MGAL_10B061133 (Isochorismatase-like domain-containing protein), Mytilus galloprovincialis

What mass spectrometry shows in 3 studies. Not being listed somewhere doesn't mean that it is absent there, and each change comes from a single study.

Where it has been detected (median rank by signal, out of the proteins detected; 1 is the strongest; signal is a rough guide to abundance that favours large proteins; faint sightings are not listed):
- oocytes: #710 of 2700 (1 study)
- hemocytes: #720 of 1100 (1 study)
- gill: #1700 of 3600 (1 study)